**cryba2a (Beta-crystallin A2) in Danio rerio [Q6IQU2]**

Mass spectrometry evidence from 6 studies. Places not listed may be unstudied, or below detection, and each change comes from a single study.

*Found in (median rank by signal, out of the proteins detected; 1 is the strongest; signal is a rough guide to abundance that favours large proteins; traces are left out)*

* eye  #36 of 1700 (2 studies, 32 to 40)
* larva  #100 of 1300 (1 study)
* embryo  #180 of 1000 (2 studies, 100 to 270)

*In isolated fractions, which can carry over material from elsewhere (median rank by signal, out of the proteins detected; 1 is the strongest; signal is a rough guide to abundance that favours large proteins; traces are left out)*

* lens, cortex  #31 of 1600 (1 study)
* lens, nucleus  #31 of 1500 (1 study)

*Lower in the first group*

* deyolked whole zebrafish larvae | eif2b3 knockout vs wild type | 2.3× (n=3)